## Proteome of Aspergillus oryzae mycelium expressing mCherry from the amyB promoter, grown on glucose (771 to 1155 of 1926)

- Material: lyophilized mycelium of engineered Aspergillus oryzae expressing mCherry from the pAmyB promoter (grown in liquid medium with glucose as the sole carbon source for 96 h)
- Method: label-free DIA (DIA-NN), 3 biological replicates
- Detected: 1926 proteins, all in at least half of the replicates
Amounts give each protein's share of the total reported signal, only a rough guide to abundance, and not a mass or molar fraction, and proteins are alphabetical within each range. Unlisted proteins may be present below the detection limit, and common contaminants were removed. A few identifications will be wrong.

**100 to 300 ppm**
Oxidored_FMN domain-containing protein (AO090001000196) [Q2UNX2]; DNA, SC001 (AO090001000218) [Q2UNV4]; DNA, SC001 (AO090001000233) [Q2UNU0]; Methyltransf_25 domain-containing protein (AO090001000430) [Q2UNB5]; Rick_17kDa_Anti domain-containing protein (AO090001000456) [Q2UN91]; DNA, SC001 (AO090001000459) [Q2UN89]; DNA, SC001 (AO090001000466) [Q2UN84]; Multifunctional fusion protein (AO090001000549) [Q2UN07]; DNA, SC001 (AO090001000693) [Q2UMN2]; PfkB domain-containing protein (AO090001000699) [Q2UMM6]; WD_REPEATS_REGION domain-containing protein (AO090001000719) [Q2UMK6]; PKS_ER domain-containing protein (AO090001000750) [Q2UMH7]; Cytochrome b (AO090002_m0400) [H9CNW5]; Proteasome subunit beta (AO090003000016) [Q2UMF9]; PRA1 family protein (AO090003000038) [Q2UMD9].
Protein kinase domain-containing protein (AO090003000068) [Q2UMB2]; Chorismate synthase (AO090003000081) [Q2UMA1]; proteasome endopeptidase complex (AO090003000095) [Q2UM89]; PH domain-containing protein (AO090003000142) [Q2UM48]; T-complex protein 1 subunit epsilon (AO090003000198) [Q2UM01]; DNA, SC003 (AO090003000241) [Q2ULW6]; AB hydrolase-1 domain-containing protein (AO090003000302) [Q2ULR2]; Small nuclear ribonucleoprotein Sm D1 (AO090003000315) [Q2ULQ2]; anthranilate synthase (AO090003000371) [Q2ULK9]; FolB domain-containing protein (AO090003000543) [Q2UL55]; Acetolactate synthase (AO090003000571) [Q2UL29]; Dolichol-phosphate mannosyltransferase subunit 1 (AO090003000589) [Q2UL12]; DNA, SC003 (AO090003000605) [Q2UKZ8]; DNA, SC023 (AO090003000619) [Q2UGP5]; WD_REPEATS_REGION domain-containing protein (AO090003000659) [Q2UKV6].
DNA, SC003 (AO090003000701) [Q2UKR8]; DNA, SC003 (AO090003000801) [Q2UKI0]; DNA, SC003 (AO090003000871) [Q2UKC0]; DNA, SC003 (AO090003001001) [Q2UK05]; glycerol kinase (AO090003001067) [Q2UJU7]; Aminotran_1_2 domain-containing protein (AO090003001103) [Q2UJR7]; Pribosyltran_N domain-containing protein (AO090003001133) [Q2UJP1]; DNA, SC003 (AO090003001136) [Q2UJN8]; t-SNARE coiled-coil homology domain-containing protein (AO090003001144) [Q2UJN0]; Pyruvate carboxyltransferase domain-containing protein (AO090003001165) [Q2UJL3]; DNA, SC003 (AO090003001237) [Q2UJF6]; zf-CHCC domain-containing protein (AO090003001313) [Q2UJ91]; DNA, SC003 (AO090003001320) [Q2UJ84]; DNA, SC003 (AO090003001496) [Q2UIS7]; Cation_ATPase_N domain-containing protein (AO090005000141) [Q2UT64].
DNA, SC005 (AO090005000380) [Q2USL5]; DNA, SC005 (AO090005000386) [Q2USK9]; DNA, SC005 (AO090005000387) [Q2USK8]; DNA, SC005 (AO090005000409) [Q2USI8]; Importin N-terminal domain-containing protein (AO090005000461) [Q2USE1]; DNA, SC005 (AO090005000630) [Q2URZ3]; RNA helicase (AO090005000696) [Q2URT5]; Guanine nucleotide-binding protein alpha-2 subunit (AO090005000727) [Q2URQ7]; RuvB-like helicase (AO090005000856) [Q2URE9]; DNA, SC005 (AO090005000885) [Q2URC3]; Phospho-2-dehydro-3-deoxyheptonate aldolase (AO090005000886) [Q2URC2]; Fatty acid hydroxylase domain-containing protein (AO090005000995) [Q2UR30]; DNA, SC005 (AO090005001062) [Q2UQX5]; Glutathione reductase (AO090005001092) [Q2UQV0]; Fatty acid hydroxylase domain-containing protein (AO090005001107) [Q2UQT9].
DNA, SC005 (AO090005001207) [Q2UQK7]; Pyruvate carboxyltransferase domain-containing protein (AO090005001230) [Q2UQI7]; Short/branched chain specific acyl-CoA dehydrogenase, mitochondrial (AO090005001248) [Q2UQH2]; Senescence domain-containing protein (AO090005001249) [Q2UQH1]; DNA, SC005 (AO090005001279) [Q2UQE8]; Nop domain-containing protein (AO090005001291) [Q2UQD8]; Eukaryotic translation initiation factor 3 subunit K (AO090005001305) [Q2UQC6]; Tryptophan synthase (AO090005001315) [Q2UQB8]; NADH dehydrogenase [ubiquinone] 1 alpha subcomplex subunit 13 (AO090005001391) [Q2UQ49]; 4-nitrophenylphosphatase (AO090005001442) [Q2UQ01]; Letm1 RBD domain-containing protein (AO090005001455) [Q2UPY9]; Glyco_hydro_114 domain-containing protein (AO090005001486) [Q2UPW1]; DNA, SC005 (AO090005001498) [Q2UPV0]; ThiF domain-containing protein (AO090005001503) [Q2UPU6]; DNA, SC005 (AO090005001507) [Q2UPU3].
DNA, SC005 (AO090005001573) [Q2UPN5]; WD_REPEATS_REGION domain-containing protein (AO090005001624) [Q2UPI8]; DNA, SC005 (AO090005001627) [Q2UPI5]; Guanylate kinase (AO090005001643) [Q2UPH2]; DNA, SC009 (AO090009000036) [Q2UV57]; DNA, SC009 (AO090009000189) [Q2UUT1]; USP domain-containing protein (AO090009000193) [Q2UUS8]; ATP phosphoribosyltransferase (AO090009000214) [Q2UUR0]; DNA, SC009 (AO090009000315) [Q2UUH2]; Acid phosphatase (AO090009000416) [Q2UU86]; AP-1 complex subunit gamma (AO090009000481) [Q2UU30]; PUA domain-containing protein (AO090009000691) [Q2UTK8]; DNA, SC009 (AO090009000707) [Q2UTJ6]; J domain-containing protein (AO090010000203) [Q2TXC2]; Squalene synthase (AO090010000204) [Q2TXC1].
DNA, SC010 (AO090010000574) [Q2TWF9]; Cell wall mannoprotein 1 (AO090011000119) [Q2U193]; DNA, SC011 (AO090011000536) [Q2U093]; Importin N-terminal domain-containing protein (AO090011000635) [Q2U011]; DNA, SC011 (AO090011000806) [Q2TZL4]; DNA, SC011 (AO090011000831) [Q2TZJ3]; Tubulin-specific chaperone A (AO090011000883) [Q2TZE5]; eIF-2-alpha kinase activator GCN1 (AO090011000902) [Q2TZD2]; Serine hydroxymethyltransferase (AO090011000915) [Q2TZC1]; PALP domain-containing protein (AO090011000931) [Q2TZA8]; DNA, SC012 (AO090012000116) [Q2UDM4]; tRNA-synt_1g domain-containing protein (AO090012000394) [Q2UCY8]; DNA, SC012 (AO090012000402) [Q2UCY0]; Beta_elim_lyase domain-containing protein (AO090012000408) [Q2UCX6]; V-SNARE coiled-coil homology domain-containing protein (AO090012000430) [Q2UCV7].
Aminotran_1_2 domain-containing protein (AO090012000450) [Q2UCT8]; DNA, SC012 (AO090012000482) [Q2UCR3]; DNA, SC012 (AO090012000515) [Q2UCN5]; MHD domain-containing protein (AO090012000516) [Q2UCN4]; Smr domain-containing protein (AO090012000574) [Q2UCI5]; DNA, SC012 (AO090012000784) [Q2UC15]; PHB domain-containing protein (AO090012000865) [Q2UBU1]; CS domain-containing protein (AO090012000937) [Q2UBM7]; DNA, SC012 (AO090012000982) [Q2UBI7]; SUI1 domain-containing protein (AO090020000122) [Q2U512]; DNA, SC020 (AO090020000127) [Q2U509]; Septin-type G domain-containing protein (AO090020000291) [Q2U4L5]; phosphoserine phosphatase (AO090020000345) [Q2U4H1]; DNA, SC020 (AO090020000424) [Q2U4A3]; ABC transporter domain-containing protein (AO090020000515) [Q2U430].
DNA, SC020 (AO090020000558) [Q2U3Z3]; NmrA domain-containing protein (AO090020000564) [Q2U3Y7]; AMP-binding domain-containing protein (AO090020000577) [Q2U3X6]; DNA, SC020 (AO090020000596) [Q2U3V9]; Aldo_ket_red domain-containing protein (AO090020000623) [Q2U3T7]; TIP120 domain-containing protein (AO090023000228) [Q2UI15]; DNA, SC023 (AO090023000365) [Q2UHP3]; Dipeptidase (AO090023000428) [Q2UHJ0]; 1,3-beta-glucanosyltransferase (AO090023000474) [Q2UHE9]; DNA, SC023 (AO090023000536) [Q2UH92]; DNA, SC023 (AO090023000631) [Q2UH13]; Polysacc_synt_4 domain-containing protein (AO090023000665) [Q2UGY1]; PKS_ER domain-containing protein (AO090023000745) [Q2UGR4]; DNA, SC023 (AO090023000807) [Q2UGK5]; Proteasome subunit beta (AO090023000824) [Q2UGI9].
MSP domain-containing protein (AO090023000892) [Q2UGC6]; Glutamine amidotransferase type-2 domain-containing protein (AO090023000896) [Q2UGC2]; Glutaredoxin (AO090023001002) [Q2UG28]; DNA, SC023 (AO090023001009) [Q2UG22]; DNA, SC026 (AO090026000002) [Q2UG12]; CVNH domain-containing protein (AO090026000055) [Q2UFW2]; GrpE protein homolog (AO090026000264) [Q2UFC0]; DNA, SC026 (AO090026000347) [Q2UF50]; NADPH:adrenodoxin oxidoreductase, mitochondrial (AO090026000356) [Q2UF43]; MFS domain-containing protein (AO090026000494) [Q2UET2]; BAR domain-containing protein (AO090026000500) [Q2UES7]; Dihydroorotate dehydrogenase (quinone), mitochondrial (AO090026000542) [Q2UEP2]; AAA domain-containing protein (AO090026000613) [Q2UEH8]; JAB_MPN domain-containing protein (AO090026000655) [Q2UEE3]; DNA, SC038 (AO090038000243) [Q2U307].
Aldo_ket_red domain-containing protein (AO090038000402) [Q2U2M0]; PEP_hydrolase domain-containing protein (AO090038000424) [Q2U2K2]; DNA, SC038 (AO090038000429) [Q2U2J7]; Amidase domain-containing protein (AO090038000537) [Q2U2A6]; DNA, SC102 (AO090102000111) [Q2UB48]; ADF-H domain-containing protein (AO090102000126) [Q2UB36]; ubiquitinyl hydrolase 1 (AO090102000527) [Q2UA63]; Dolichyl-diphosphooligosaccharide--protein glycosyltransferase subunit STT3 (AO090103000069) [Q2TYX5]; Transmembrane 9 superfamily member (AO090103000412) [Q2TY32]; DNA, SC113 (AO090120000053) [Q2U6X7]; DNA, SC113 (AO090120000110) [Q2U6S9]; DNA, SC113 (AO090120000174) [Q2U6M6]; Isocitrate lyase (AO090120000179) [Q2U6M2]; ENTH domain-containing protein (AO090120000220) [Q2U6I6]; Mitochondrial import inner membrane translocase subunit TIM50 (AO090120000245) [Q2U6G6].
ATPase inhibitor, mitochondrial (AO090120000256) [Q2U6F6]; DNA, SC113 (AO090120000337) [Q2U688]; Amidophosphoribosyltransferase (AO090701000173) [Q2U950]; OBG-type G domain-containing protein (AO090701000213) [Q2U914]; Lysophospholipase (AO090701000473) [Q2U8D2]; CIA30 domain-containing protein (AO090701000476) [Q2U8D0]; TSPc domain-containing protein (AO090701000579) [Q2U842]; AB hydrolase-1 domain-containing protein (AO090701000602) [Q2U822]; DNA, SC111 (AO090701000606) [Q2U818]; Arginine biosynthesis bifunctional protein ArgJ, mitochondrial (AO090701000729) [Q2U7R8]; WD_REPEATS_REGION domain-containing protein (AO090701000755) [Q2U7P6]; ABC multidrug transporter atrG (atrG) [Q2U0M6]; ATP-dependent RNA helicase dhh1 (dhh1) [Q2U5A2]; FK506-binding protein 2 (fpr2) [Q2UPT7]; 4-methyl-2-oxopentanoate reductase A (morA) [Q2U0N3].
Pro-apoptotic serine protease nma111 (nma111) [Q2TYB1]; Actin cytoskeleton-regulatory complex protein pan1 (pan1) [Q2UDY8]; Serine/threonine-protein phosphatase 2A activator 2 (rrd2) [Q2UCL6]; Eukaryotic translation initiation factor 3 subunit G (tif35) [Q2U002].

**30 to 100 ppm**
O-methyltransferase aclM (aclM) [Q2UPB3]; GTP:AMP phosphotransferase, mitochondrial (ADK2) [Q2URN1]; FA_desaturase domain-containing protein (AO090001000224) [Q2UNU8]; Tyrosinase_Cu-bd domain-containing protein (AO090001000383) [Q2UNF9]; DNA, SC001 (AO090001000454) [Q2UN93]; DNA, SC001 (AO090001000480) [Q2UN73]; Complex III subunit 9 (AO090001000498) [Q2UN56]; VHS domain-containing protein (AO090001000585) [Q2UMX3]; EF-hand domain-containing protein (AO090001000657) [Q2UMR1]; NADH dehydrogenase [ubiquinone] iron-sulfur protein 4, mitochondrial (AO090001000661) [Q2UMQ7]; Ubiquitin carboxyl-terminal hydrolase (AO090001000670) [Q2UMP9]; Imidazole glycerol phosphate synthase hisHF (AO090001000740) [Q2UMI6]; Cytochrome c oxidase subunit 1 (AO090002_m0310) [H9CNV7]; NADH dehydrogenase subunit 2 (AO090002_m0390) [H9CNW4]; DNA, SC003 (AO090003000097) [Q2UM87]; Alternative oxidase (AO090003000310) [Q2ULQ6]; DNA, SC003 (AO090003000377) [Q2ULK4]; Altered inheritance of mitochondria protein 24, mitochondrial (AO090003000407) [Q2ULH6]; 4Fe-4S ferredoxin-type domain-containing protein (AO090003000545) [Q2UL53]; General negative regulator of transcription subunit 1 (AO090003000559) [Q2UL40]; DNA, SC003 (AO090003000607) [Q2UKZ6]; DNA, SC003 (AO090003000664) [Q2UKV1]; Glyco_18 domain-containing protein (AO090003000680) [Q2UKT7]; Large ribosomal subunit protein mL49 (AO090003000690) [Q2UKS8]; DNA, SC003 (AO090003000735) [Q2UKN5].
Uroporphyrinogen decarboxylase (AO090003000803) [Q2UKH8]; Aspartate aminotransferase (AO090003000931) [Q2UK69]; DNA helicase (AO090003000958) [Q2UK44]; DNA, SC003 (AO090003000982) [Q2UK24]; DNA, SC003 (AO090003001011) [Q2UJZ6]; DNA, SC003 (AO090003001023) [Q2UJY5]; Matrin-type domain-containing protein (AO090003001026) [Q2UJY2]; AAA domain-containing protein (AO090003001068) [Q2UJU6]; PlsC domain-containing protein (AO090003001084) [Q2UJT4]; S5A_REDUCTASE domain-containing protein (AO090003001139) [Q2UJN5]; CID domain-containing protein (AO090003001229) [Q2UJG3]; Epimerase domain-containing protein (AO090003001250) [Q2UJE5]; Actin-related protein 2/3 complex subunit 3 (AO090003001338) [Q2UJ67]; Amidase domain-containing protein (AO090003001406) [Q2UJ05]; DNA, SC003 (AO090003001430) [Q2UIY1]; GST_C domain-containing protein (AO090003001469) [Q2UIU8]; glutamine--fructose-6-phosphate transaminase (isomerizing) (AO090003001475) [Q2UIU4]; Mitochondrial import inner membrane translocase subunit TIM16 (AO090005000100) [Q2UTA1]; DNA, SC005 (AO090005000115) [Q2UT88]; U2 snRNP auxiliary factor large subunit (AO090005000259) [Q2USW9]; SnoaL-like domain-containing protein (AO090005000327) [Q2USR1]; Methylenetetrahydrofolate dehydrogenase [NAD(+)] (AO090005000616) [Q2US07]; Epimerase domain-containing protein (AO090005000751) [Q2URN7]; WD_REPEATS_REGION domain-containing protein (AO090005000833) [Q2URG9]; RuvB-like helicase (AO090005000855) [Q2URF0].
Glycerol-3-phosphate dehydrogenase (AO090005000883) [Q2URC5]; ATP-dependent RNA helicase (AO090005001148) [Q2UQQ4]; DNA, SC005 (AO090005001198) [Q2UQL3]; Autophagy-related protein 27 (AO090005001206) [Q2UQK8]; DUF4484 domain-containing protein (AO090005001217) [Q2UQJ8]; DNA, SC005 (AO090005001229) [Q2UQI8]; DNA, SC005 (AO090005001276) [Q2UQF1]; AP complex subunit beta (AO090005001357) [Q2UQ81]; DNA, SC005 (AO090005001393) [Q2UQ47]; DNA, SC005 (AO090005001430) [Q2UQ11]; DNA, SC005 (AO090005001431) [Q2UQ10]; GMC_OxRdtase_N domain-containing protein (AO090005001472) [Q2UPX3]; PX domain-containing protein (AO090005001480) [Q2UPW6]; Trehalose-6-phosphate synthase (AO090005001530) [Q2UPS3]; DNA, SC005 (AO090005001572) [Q2UPN6]; NmrA domain-containing protein (AO090009000026) [Q2UV88]; Peptidase A1 domain-containing protein (AO090009000148) [Q2UUW3]; Aldehyde dehydrogenase (AO090009000222) [Q2UUQ4]; MRP-S28 domain-containing protein (AO090009000232) [Q2UUP6]; Calponin-homology (CH) domain-containing protein (AO090009000259) [Q2UUM3]; DNA, SC009 (AO090009000618) [Q2UTS0]; BAR domain-containing protein (AO090009000668) [Q2UTN0]; Homoserine kinase (AO090009000682) [Q2UTL6]; DNA, SC010 (AO090010000225) [Q2TXA1]; DNA, SC010 (AO090010000237) [Q2TX90].
Phosphomevalonate kinase (AO090010000471) [Q2TWQ0]; pyridoxal 5'-phosphate synthase (AO090010000473) [Q2TWP8]; DNA, SC011 (AO090011000053) [Q2U1F2]; Peptidase S53 domain-containing protein (AO090011000235) [Q2U0Z5]; Sterol 24-C-methyltransferase (AO090011000289) [Q2U0V6]; FAD-binding FR-type domain-containing protein (AO090011000337) [Q2U0R2]; DNA, SC011 (AO090011000461) [Q2U0F3]; DNA, SC011 (AO090011000515) [Q2U0A7]; Prephenate dehydrogenase (AO090011000595) [Q2U045]; Sod_Cu domain-containing protein (AO090011000670) [Q2TZY2]; Clat_adaptor_s domain-containing protein (AO090011000777) [Q2TZP2]; Phenylalanine ammonia-lyase (AO090011000788) [Q2TZN2]; DNA helicase (AO090011000793) [Q2TZM7]; Signal recognition particle receptor subunit beta (AO090011000933) [Q2TZA6]; CVNH domain-containing protein (AO090012000050) [Q2UDS5]; SCD domain-containing protein (AO090012000191) [Q2UDF6]; DNA, SC012 (AO090012000247) [Q2UDA9]; DNA, SC012 (AO090012000273) [Q2UD88]; Fe2OG dioxygenase domain-containing protein (AO090012000397) [Q2UCY5]; Mechanosensitive ion channel protein (AO090012000418) [Q2UCW6]; Aldo_ket_red domain-containing protein (AO090012000545) [Q2UCK9]; Mannose-6-phosphate isomerase (AO090012000554) [Q2UCK1]; Lysophospholipase (AO090012000680) [Q2UCA1]; Palmitoyl-protein thioesterase 1 (AO090012000721) [Q2UC65]; UBIQUITIN_CONJUGAT_2 domain-containing protein (AO090012000837) [Q2UBW4].
DNA, SC012 (AO090012000842) [Q2UBV9]; DNA, SC020 (AO090020000012) [Q2U5A3]; DNA, SC020 (AO090020000021) [Q2U596]; DNA, SC020 (AO090020000033) [Q2U585]; Glyco_transf_20 domain-containing protein (AO090020000035) [Q2U583]; Nicotinate-nucleotide pyrophosphorylase [carboxylating] (AO090020000041) [Q2U577]; UBIQUITIN_CONJUGAT_2 domain-containing protein (AO090020000073) [Q2U549]; DFP domain-containing protein (AO090020000202) [Q2U4U4]; DNA, SC020 (AO090020000282) [Q2U4M3]; CRAL-TRIO domain-containing protein (AO090020000523) [Q2U423]; DNA, SC023 (AO090023000196) [Q2UI46]; DNA, SC023 (AO090023000227) [Q2UI16]; Pyr_redox_2 domain-containing protein (AO090023000260) [Q2UHY4]; PWWP domain-containing protein (AO090023000322) [Q2UHT2]; Mitochondrial import receptor subunit TOM20 (AO090023000476) [Q2UHE8]; DNA, SC023 (AO090023000614) [Q2UH25]; DNA, SC023 (AO090023000652) [Q2UGZ3]; DNA, SC023 (AO090023000688) [Q2UGW1]; SGL domain-containing protein (AO090023000696) [Q2UGV4]; Succinate-semialdehyde dehydrogenase (AO090023000754) [Q2UGQ6]; Glycylpeptide N-tetradecanoyltransferase (AO090023000762) [Q2UGP8]; Folylpolyglutamate synthase (AO090023000763) [Q2UGP7]; SAC domain-containing protein (AO090023000764) [Q2UGP6]; DNA, SC023 (AO090023000794) [Q2UGL8]; DNA, SC023 (AO090023000814) [Q2UGJ9].
CAAX prenyl protease (AO090023000816) [Q2UGJ7]; DNA, SC023 (AO090023000899) [Q2UGB9]; DNA, SC023 (AO090023000914) [Q2UGA6]; HEME_HALOPEROXIDASE domain-containing protein (AO090026000063) [Q2UFV5]; Structural maintenance of chromosomes protein (AO090026000136) [Q2UFN5]; cobW domain-containing protein (AO090026000344) [Q2UF53]; L-type lectin-like domain-containing protein (AO090026000428) [Q2UEY5]; NUC173 domain-containing protein (AO090026000462) [Q2UEV6]; PKS_ER domain-containing protein (AO090026000695) [Q2UEA9]; HTH APSES-type domain-containing protein (AO090026000699) [Q2UEA5]; Translation initiation factor eIF2B subunit alpha (AO090026000705) [Q2UE99]; U2 small nuclear ribonucleoprotein A' (AO090026000751) [Q2UE60]; Mitochondrial pyruvate carrier (AO090026000785) [Q2UE26]; Fe2OG dioxygenase domain-containing protein (AO090026000794) [Q2UE18]; RPN13_C domain-containing protein (AO090038000296) [Q2U2W1]; Ammonium transporter (AO090038000314) [Q2U2U6]; Adenylyl-sulfate kinase (AO090038000333) [Q2U2S9]; HMG box domain-containing protein (AO090038000431) [Q2U2J5]; Aldo_ket_red domain-containing protein (AO090038000442) [Q2U2I5]; Mitochondrial import inner membrane translocase subunit TIM44 (AO090038000455) [Q2U2H4]; DNA-directed RNA polymerase subunit beta (AO090038000568) [Q2U279]; DNA, SC038 (AO090038000615) [Q2U237]; Aldedh domain-containing protein (AO090102000065) [Q2URV0]; Defective in cullin neddylation protein (AO090102000112) [Q2UB47]; Sacchrp_dh_NADP domain-containing protein (AO090102000131) [Q2UB31].
DNA, SC102 (AO090102000136) [Q2UB28]; L-type lectin-like domain-containing protein (AO090102000145) [Q2UB21]; DAO domain-containing protein (AO090102000173) [Q2UAZ3]; L-lactate dehydrogenase (cytochrome) (AO090102000252) [Q2UAT2]; PALP domain-containing protein (AO090102000276) [Q2UAR3]; HEME_HALOPEROXIDASE domain-containing protein (AO090102000344) [Q2UAL0]; Elongation of fatty acids protein (AO090102000393) [Q2UAG6]; Glutamine-dependent NAD(+) synthetase (AO090102000540) [Q2UA53]; DNA, SC102 (AO090102000571) [Q2UA26]; AB hydrolase-1 domain-containing protein (AO090103000091) [Q2TYV8]; DNA, SC103 (AO090103000134) [Q2TYR9]; glutathione transferase (AO090103000149) [Q2TYQ8]; Ubiquitin carboxyl-terminal hydrolase (AO090120000125) [Q2U6R6]; DNA, SC113 (AO090120000343) [Q2U682]; DNA, SC113 (AO090120000354) [Q2U673]; Large ribosomal subunit protein mL38 (AO090120000411) [Q2U623]; CRAL-TRIO domain-containing protein (AO090120000421) [Q2U614]; Translation initiation factor eIF2B subunit delta (AO090120000424) [Q2U611]; EthD domain-containing protein (AO090124000044) [Q2U771]; Pyruvate decarboxylase (AO090124000047) [Q2U768]; PKS_ER domain-containing protein (AO090124000077) [Q2U740]; Metallophos domain-containing protein (AO090124000078) [Q2U739]; DNA, SC166 (AO090166000071) [Q2U9P3]; Fatty acid hydroxylase domain-containing protein (AO090206000001) [Q2PIZ3]; DNA, SC206 (AO090206000053) [Q2PIU9].
Pre-mRNA-splicing factor (AO090206000058) [Q2PIU5]; Mitochondrial fission process protein 1 (AO090206000108) [Q2PIQ7]; 6PF2K domain-containing protein (AO090701000027) [Q2U9H7]; Mannosyl-oligosaccharide glucosidase (AO090701000141) [Q2U976]; Glutathione synthetase (AO090701000193) [Q2U931]; Epimerase domain-containing protein (AO090701000254) [Q2U8X5]; Vacuolar protein sorting-associated protein 17 (AO090701000263) [Q2U8W9]; UBIQUITIN_CONJUGAT_2 domain-containing protein (AO090701000280) [Q2U8V3]; Aldedh domain-containing protein (AO090701000318) [Q2U8R8]; DNA, SC111 (AO090701000545) [Q2U872]; IPPc domain-containing protein (AO090701000667) [Q2U7X2]; Ferrochelatase (AO090701000682) [Q2U7V9]; RRM domain-containing protein (AO090701000754) [Q2U7P7]; DNA, SC111 (AO090701000761) [Q2U7P1]; Autophagy-related protein 8 (atg8) [Q2UBH5]; Iron-sulfur clusters transporter atm1, mitochondrial (atm1) [Q2ULH4]; F-actin-capping protein subunit beta (cap2) [Q2URJ3]; Carbamoyl phosphate synthase arginine-specific small chain (cpa1) [Q2U913]; Probable HECT-type ubiquitin ligase-interacting protein creD (creD) [Q2UM46]; Presequence protease, mitochondrial (cym1) [Q2UGN1]; Glucan 1,3-beta-glucosidase A (exgA) [Q7Z9L3]; Protein fmp52-1, mitochondrial (fmp521) [Q2UMY4]; Histone acetyltransferase type B subunit 2 (hat2) [Q2UA71]; Exportin-T (los1) [Q2U3V3]; Phosphatidylserine decarboxylase proenzyme 2 (PSD2) [Q2UC55].
Transcription elongation factor spt6 (spt6) [Q2U561].